== LOC100784721, Nop domain-containing protein, Glycine max ==

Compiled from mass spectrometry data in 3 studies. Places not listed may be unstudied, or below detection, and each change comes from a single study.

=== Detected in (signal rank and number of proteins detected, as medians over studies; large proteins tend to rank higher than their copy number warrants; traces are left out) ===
* leaf: rank 1700 of 7200 (1 study)
* root: rank 2200 of 5500 (1 study)
* alternative protein food: rank 2700 of 4300 (1 study)

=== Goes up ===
* flooding (2 days) vs non-flooded, in wild type — roots including hypocotyl of 4-day-old soybean seedlings, cultivar Enrei — 2.1-fold (n=3)